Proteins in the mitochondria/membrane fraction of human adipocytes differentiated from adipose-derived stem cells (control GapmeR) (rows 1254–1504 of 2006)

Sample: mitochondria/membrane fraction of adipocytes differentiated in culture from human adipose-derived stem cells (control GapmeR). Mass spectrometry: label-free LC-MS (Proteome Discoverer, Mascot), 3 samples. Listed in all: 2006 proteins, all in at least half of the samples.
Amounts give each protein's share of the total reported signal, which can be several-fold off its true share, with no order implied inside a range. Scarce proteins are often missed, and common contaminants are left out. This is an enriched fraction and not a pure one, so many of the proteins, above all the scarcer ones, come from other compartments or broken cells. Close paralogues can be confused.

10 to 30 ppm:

| gene name | protein id | known location |
| --- | --- | --- |
| AADAC | P22760 | endoplasmic reticulum and microsome membrane |
| AAK1 | Q2M2I8 | cell membrane and membrane |
| ACBD5 | Q5T8D3 | peroxisome |
| ACIN1 | Q9UKV3 | nucleus and nucleoplasm |
| ACOX3 | O15254 | peroxisome |
| ADAR | P55265 | cytoplasm and nucleus |
| ADRM1 | Q16186 | cytoplasm and nucleus |
| AGFG1 | P52594 | nucleus and cytoplasmic vesicle |
| AGPAT4 | Q9NRZ5 | endoplasmic reticulum |
| AMFR | Q9UKV5 | endoplasmic reticulum |
| ANXA11 | P50995 | cytoplasm and melanosome |
| ARHGEF40 | Q8TER5 | cytoplasm |
| ARPC4 | P59998 | cytoplasm and cytoskeleton |
| ATAD3B | Q5T9A4 | mitochondrion |
| ATP6AP2 | O75787 | endoplasmic reticulum and lysosome |
| BLMH | Q13867 | cytoplasm and cytoplasmic granule |
| BOK | Q9UMX3 | mitochondrion and endoplasmic reticulum |
| CALD1 | Q05682 | cytoplasm and cytoskeleton |
| CASK | O14936 | nucleus and cytoplasm |
| CBR1 | P16152 | cytoplasm |
| CCAR2 | Q8N163 | nucleus and cytoplasm |
| CCDC80 | Q76M96 | secreted and extracellular space |
| CCT6A | P40227 | cytoplasm |
| CD99L2 | Q8TCZ2 | cell membrane and cell junction |
| CERS2 | Q96G23 | endoplasmic reticulum |
| CHID1 | Q9BWS9 | secreted and lysosome |
| CISD2 | Q8N5K1 | endoplasmic reticulum and mitochondrion |
| CKB | P12277 | cytoplasm and cytosol |
| CKM | P06732 | cytoplasm |
| CLGN | O14967 | endoplasmic reticulum |
| CLTA | P09496 | cytoplasmic vesicle membrane and membrane |
| CLUH | O75153 | cytoplasm and cytoplasmic granule |
| CNOT1 | A5YKK6 | cytoplasm and p-body |
| COBLL1 | Q53SF7 |  |
| COL16A1 | Q07092 | secreted and extracellular space |
| COX6C | P09669 | mitochondrion |
| COX7A2 | P14406 | mitochondrion |
| CTSA | P10619 | lysosome |
| DAB2 | P98082 | cytoplasm and cytoplasmic vesicle |
| DCAKD | Q8WVC6 |  |
| DDX42 | Q86XP3 | cytoplasm and nucleus |
| DERL2 | Q9GZP9 | endoplasmic reticulum |
| DHX15 | O43143 | nucleus and nucleolus |
| DHX30 | Q7L2E3 | cytoplasm and mitochondrion |
| DLG1 | Q12959 | cell membrane and basolateral cell membrane |
| DNAJA2 | O60884 | membrane |
| DNAJA3 | Q96EY1 | mitochondrion and cytoplasm |
| DNAJC3 | Q13217 | endoplasmic reticulum |
| DNAJC5 | Q9H3Z4 | cytoplasm and cytosol |
| DOCK1 | Q14185 | cytoplasm and membrane |
| ECM1 | Q16610 | secreted and extracellular space |
| EFNB1 | P98172 | cell membrane and membrane raft |
| EHBP1L1 | Q8N3D4 | endosome |
| EIF2AK2 | P19525 | cytoplasm and nucleus |
| EIF2S2 | P20042 | cytoplasm and cytosol |
| EIF2S3 | P41091 | cytoplasm and cytosol |
| EIF3D | O15371 | cytoplasm |
| EIF3L | Q9Y262 | cytoplasm |
| EMC3 | Q9P0I2 | endoplasmic reticulum |
| EPB41L1 | Q9H4G0 | cytoplasm and cytoskeleton |
| ERGIC3 | Q9Y282 | endoplasmic reticulum and Golgi |
| EWSR1 | Q01844 | nucleus and cytoplasm |
| EXOC1 | Q9NV70 | midbody and midbody ring |
| EXOC2 | Q96KP1 | midbody and midbody ring |
| FADS3 | Q9Y5Q0 | endoplasmic reticulum |
| FCGRT | P55899 | cell membrane and endosome membrane |
| FHOD1 | Q9Y613 | cytoplasm and cytoskeleton |
| FIS1 | Q9Y3D6 | mitochondrion and peroxisome |
| FSCN1 | Q16658 | cytoplasm and cytosol |
| FUBP3 | Q96I24 | nucleus |
| GAK | O14976 | cytoplasm and perinuclear region |
| GARS1 | P41250 | cytoplasm and cell projection |
| GCDH | Q92947 | mitochondrion |
| GDE1 | Q9NZC3 | cell membrane and cytoplasmic vesicle membrane |
| GET3 | O43681 | cytoplasm and endoplasmic reticulum |
| GFPT1 | Q06210 |  |
| GJA1 | P17302 | cell membrane and cell junction |
| GNA13 | Q14344 | cell membrane and melanosome |
| GNAI1 | P63096 | nucleus and cytoplasm |
| GOLT1B | Q9Y3E0 | Golgi |
| GPT2 | Q8TD30 |  |
| HACL1 | Q9UJ83 | peroxisome |
| HCCS | P53701 | mitochondrion and membrane |
| HEXA | P06865 | lysosome |
| HMOX2 | P30519 | microsome membrane and endoplasmic reticulum |
| HNRNPDL | O14979 | nucleus and cytoplasm |
| HSD17B7 | P56937 | endoplasmic reticulum |
| HSPA12A | O43301 | cytoplasm and nucleus |
| HSPA1L | P34931 |  |
| HSPH1 | Q92598 | cytoplasm |
| ISOC1 | Q96CN7 |  |
| ITCH | Q96J02 | cell membrane and cytoplasm |
| ITGA2 | P17301 | membrane |
| ITGB5 | P18084 | cell membrane |
| KCTD12 | Q96CX2 | presynaptic cell membrane and postsynaptic cell membrane |
| KIF5B | P33176 | cytoplasm and cytoskeleton |
| LARP4 | Q71RC2 | cytoplasm and stress granule |
| LDLR | P01130 | cell membrane and membrane |
| LGALS8 | O00214 | cytoplasmic vesicle and cytoplasm |
| LIMS1 | P48059 | cell junction and focal adhesion |
| M6PR | P20645 | lysosome |
| MAN1B1 | Q9UKM7 | endoplasmic reticulum |
| MAP4K4 | O95819 | cytoplasm |
| MAP7D1 | Q3KQU3 | cytoplasm and cytoskeleton |
| MARCHF5 | Q9NX47 | mitochondrion and endoplasmic reticulum |
| MECR | Q9BV79 | mitochondrion and cytoplasm |
| MIA2 | Q96PC5 | endoplasmic reticulum |
| MPP1 | Q00013 | cell membrane and cell projection |
| MRPL1 | Q9BYD6 | mitochondrion |
| MRPL19 | P49406 | mitochondrion |
| MRPL2 | Q5T653 | mitochondrion |
| MRPL39 | Q9NYK5 | mitochondrion |
| MRPL4 | Q9BYD3 | mitochondrion |
| MRPL44 | Q9H9J2 | mitochondrion |
| MRPL9 | Q9BYD2 | mitochondrion |
| MRPS7 | Q9Y2R9 | mitochondrion |
| MRPS9 | P82933 | mitochondrion |
| MT-ND1 | P03886 | mitochondrion |
| MTCH1 | Q9NZJ7 | mitochondrion |
| MVD | P53602 | cytoplasm |
| MXRA7 | P84157 | membrane |
| NDUFA13 | Q9P0J0 | mitochondrion and nucleus |
| NDUFB3 | O43676 | mitochondrion |
| NDUFB6 | O95139 | mitochondrion |
| NDUFB9 | Q9Y6M9 | mitochondrion |
| NEU1 | Q99519 | lysosome and cell membrane |
| NID2 | Q14112 | secreted and extracellular space |
| NLRX1 | Q86UT6 | mitochondrion |
| NME1 | P15531 | cytoplasm and nucleus |
| NME3 | Q13232 | mitochondrion and cytoplasm |
| NOP58 | Q9Y2X3 | nucleus and nucleolus |
| NOTCH2 | Q04721 | cell membrane and nucleus |
| NPR1 | P16066 | membrane |
| NRCAM | Q92823 | cell membrane and cell projection |
| NUDC | Q9Y266 | cytoplasm and cytoskeleton |
| NUMA1 | Q14980 | nucleus and nucleoplasm |
| OSBP | P22059 | cytoplasm and cytosol |
| OSBPL5 | Q9H0X9 | endoplasmic reticulum |
| PALS2 | Q9NZW5 | membrane |
| PCK2 | Q16822 | mitochondrion |
| PELP1 | Q8IZL8 | nucleus and nucleolus |
| PFN1 | P07737 | cytoplasm and cytoskeleton |
| PI4K2A | Q9BTU6 | Golgi and membrane raft |
| PIEZO1 | Q92508 | endoplasmic reticulum and cell membrane |
| PIGU | Q9H490 | endoplasmic reticulum |
| PKN2 | Q16513 | cytoplasm and nucleus |
| PLXND1 | Q9Y4D7 | cell membrane and cell projection |
| PNPLA6 | Q8IY17 | endoplasmic reticulum |
| POMGNT1 | Q8WZA1 | Golgi |
| PPP6R3 | Q5H9R7 | cytoplasm and nucleus |
| PRAF2 | O60831 | endosome membrane |
| PRCP | P42785 | lysosome |
| PRKAR1A | P10644 | cell membrane |
| PRKAR2A | P13861 | cytoplasm and cell membrane |
| PRKRA | O75569 | cytoplasm and perinuclear region |
| PRPF8 | Q6P2Q9 | nucleus |
| PSMA7 | O14818 | cytoplasm and nucleus |
| PSMC1 | P62191 | cytoplasm and nucleus |
| PSMC2 | P35998 | cytoplasm |
| PSMD13 | Q9UNM6 |  |
| PTCD3 | Q96EY7 | mitochondrion |
| PTK7 | Q13308 | membrane and cell junction |
| RAB32 | Q13637 | mitochondrion and cytoplasmic vesicle |
| RAB34 | Q9BZG1 | cytoplasm and Golgi |
| RAB3GAP2 | Q9H2M9 | cytoplasm and endoplasmic reticulum |
| RAB6A | P20340 | Golgi and cytoplasmic vesicle |
| RAB9A | P51151 | cell membrane and endoplasmic reticulum |
| RAP2B | P61225 | recycling endosome membrane |
| RCN2 | Q14257 | endoplasmic reticulum |
| RDH10 | Q8IZV5 | microsome membrane and endoplasmic reticulum |
| RDX | P35241 | cell membrane and cytoplasm |
| REPS1 | Q96D71 | membrane and clathrin-coated pit |
| RETREG2 | Q8NC44 | endoplasmic reticulum |
| RMDN1 | Q96DB5 | cytoplasm and cytoskeleton |
| ROBO1 | Q9Y6N7 | cell membrane and cell projection |
| RP2 | O75695 | cell membrane and cell projection |
| RPS23 | P62266 | cytoplasm and cytosol |
| RPS4Y1 | P22090 |  |
| RPTOR | Q8N122 | lysosome and cytoplasm |
| RSU1 | Q15404 |  |
| RTCB | Q9Y3I0 | nucleus and cytoplasm |
| RUFY1 | Q96T51 | early endosome membrane |
| SCAMP5 | Q8TAC9 | cell membrane and Golgi |
| SCFD2 | Q8WU76 |  |
| SCO2 | O43819 | mitochondrion |
| SDCBP | O00560 | cell junction and focal adhesion |
| SEPTIN11 | Q9NVA2 | cytoplasm and cytoskeleton |
| SERINC1 | Q9NRX5 | endoplasmic reticulum |
| SF3B1 | O75533 | nucleus |
| SGSH | P51688 | lysosome |
| SH3PXD2A | Q5TCZ1 | cytoplasm and cell projection |
| SIDT2 | Q8NBJ9 | lysosome and cell membrane |
| SKIC3 | Q6PGP7 | cytoplasm and nucleus |
| SLC15A4 | Q8N697 | lysosome and endosome membrane |
| SLC25A17 | O43808 | cytoplasm and peroxisome |
| SLC2A13 | Q96QE2 | cell membrane |
| SLC2A6 | Q9UGQ3 | lysosome |
| SLC30A1 | Q9Y6M5 | cell membrane and basolateral cell membrane |
| SLC30A5 | Q8TAD4 | Golgi and cytoplasmic vesicle |
| SLC30A9 | Q6PML9 | mitochondrion and nucleus |
| SLC37A3 | Q8NCC5 | endoplasmic reticulum and lysosome |
| SLC38A7 | Q9NVC3 | lysosome and cell projection |
| SLC9A6 | Q92581 | endosome membrane and recycling endosome membrane |
| SLK | Q9H2G2 | cytoplasm |
| SLTM | Q9NWH9 | nucleus |
| SNX17 | Q15036 | cytoplasm and early endosome |
| SOAT1 | P35610 | endoplasmic reticulum |
| SPOCK1 | Q08629 | secreted and extracellular space |
| SPTLC1 | O15269 | endoplasmic reticulum |
| SRPX | P78539 | cell surface |
| SRRM2 | Q9UQ35 | nucleus |
| SSBP1 | Q04837 | mitochondrion |
| STAT5A | P42229 | cytoplasm and nucleus |
| STX8 | Q9UNK0 | membrane |
| STXBP1 | P61764 | cytoplasm and cytosol |
| STXBP3 | O00186 | cytoplasm and cytosol |
| SUGP2 | Q8IX01 | nucleus |
| SUMF1 | Q8NBK3 | endoplasmic reticulum |
| SUMF2 | Q8NBJ7 | endoplasmic reticulum |
| SURF1 | Q15526 | mitochondrion |
| SV2A | Q7L0J3 | presynapse and cytoplasmic vesicle |
| SYNPO | Q8N3V7 | cytoplasm and cytoskeleton |
| TIMM29 | Q9BSF4 | mitochondrion |
| TMED1 | Q13445 | cell membrane and endoplasmic reticulum |
| TMED2 | Q15363 | cytoplasmic vesicle membrane and cytoplasmic vesicle |
| TMED5 | Q9Y3A6 | endoplasmic reticulum and Golgi |
| TMEM104 | Q8NE00 | membrane |
| TMEM175 | Q9BSA9 | endosome membrane and lysosome |
| TMEM38B | Q9NVV0 | endoplasmic reticulum |
| TMPO | P42166 | nucleus and chromosome |
| TOLLIP | Q9H0E2 | cytoplasm and endosome |
| TOR1AIP1 | Q5JTV8 | nucleus |
| TP53I11 | O14683 | membrane |
| TPM3 | P06753 | cytoplasm and cytoskeleton |
| TPM4 | P67936 | cytoplasm and cytoskeleton |
| TPP2 | P29144 | cytoplasm and nucleus |
| TPR | P12270 | nucleus and nuclear pore complex |
| TRAM1 | Q15629 | endoplasmic reticulum |
| TTC17 | Q96AE7 | cytoplasm and cell membrane |
| UBA7 | P41226 | cytoplasm and nucleus |
| UBR4 | Q5T4S7 | cytoplasm and cytoskeleton |
| USP5 | P45974 | cytoplasm and stress granule |
| VARS1 | P26640 |  |
| VLDLR | P98155 | cell membrane and membrane |
| VTI1B | Q9UEU0 | early endosome membrane and late endosome membrane |
| WDFY1 | Q8IWB7 | early endosome |
| XRCC6 | P12956 | nucleus and chromosome |
| YARS2 | Q9Y2Z4 | mitochondrion |
| YIPF3 | Q9GZM5 | cell membrane and cytoplasm |
| YWHAQ | P27348 | cytoplasm |
| ZG16B | Q96DA0 | secreted and cytoplasm |